**rpoZ – DNA-directed RNA polymerase subunit omega in Escherichia coli [P0A800]**

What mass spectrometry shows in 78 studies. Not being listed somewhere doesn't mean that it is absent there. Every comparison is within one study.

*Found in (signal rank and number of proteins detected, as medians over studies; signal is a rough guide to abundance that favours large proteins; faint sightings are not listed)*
* cultured cells (Escherichia coli with Escherichia phage hildybeyeler)  no. 200 of 2400 (1 study)
* cultured cells (Escherichia coli with Escherichia virus T7)  no. 230 of 2700 (1 study)
* cultured cells (Escherichia coli with Piromyces finnis)  no. 240 of 1600 (1 study)
* cultured cells (Escherichia coli with Eggerthella lenta)  no. 260 of 1300 (1 study)
* cultured cells  no. 290 of 1700 (66 studies, middle half 200 to 470)
* adhered cells  no. 340 of 1000 (1 study)
* biofilm  no. 500 of 2100 (2 studies, 320 to 680)
* SNU-C5 cells (Homo sapiens with Escherichia coli)  no. 4800 of 9100 (1 study)

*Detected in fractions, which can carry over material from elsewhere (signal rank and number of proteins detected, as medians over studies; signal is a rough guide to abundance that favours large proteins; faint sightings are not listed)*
* cultured cells, soluble high molecular weight fraction  no. 120 of 1800 (1 study)
* cultured cells, insoluble fraction  no. 310 of 1900 (3 studies, 260 to 340)
* cultured cells, cell surface  no. 190 of 700 (1 study)
* cultured cells, soluble fraction  no. 620 of 2100 (1 study)

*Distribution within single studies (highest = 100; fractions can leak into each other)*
* fractions of cultured cells: Tris-soluble fraction 100

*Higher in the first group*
* 90 min outgrowth vs stationary phase (0 min) [Escherichia coli K-12 cells growing in LB]: 3.2x (n=2)
* 5x rnpA49 amplification vs rnpA49 parent, both at 30 C [Escherichia coli K-12 MG1655 cultures]: 1.4x (n=2)
* EPEC-0 infection (2 h) vs uninfected [human SNU-C5 colorectal cancer cells]: 25x (n=2)
* EPEC-1 infection (2 h) vs uninfected [human SNU-C5 colorectal cancer cells]: 140x (n=2)
* EPEC-2 infection (2 h) vs uninfected [human SNU-C5 colorectal cancer cells]: 110x (n=2)
* EPEC-1 TirAA infection (2 h) vs uninfected [human SNU-C5 colorectal cancer cells]: 170x (n=2)

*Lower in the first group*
* sdsR deletion vs wild type [Escherichia coli K-12 MG1655 cells grown in Gutnick minimal medium and nitrogen-starved for 24 h]: 1.4x (n=3)
* 5x rnpA49 amplification vs rnpA49 parent, both at 40 C [Escherichia coli K-12 MG1655 cultures]: 1.6x (n=2)
* evolved K4Me2 vs K4e parental strain [engineered formatotrophic Escherichia coli K4 strains]: 1.6x (n=3)
* evolved clones after 18 rounds of adaptive evolution vs starting unevolved strain [engineered fermentation-deficient Escherichia coli CM15 strain expressing the rBOX fatty-alcohol pathway, grown on glucose in M9 medium]: 3.3x (n=3)

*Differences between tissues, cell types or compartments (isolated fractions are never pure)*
* Tris/Triton X-100-soluble fraction vs Tris-soluble fraction [Escherichia coli K-12 MG1655 cells grown in LB to early stationary phase]: quantified only in Tris-soluble (n=3)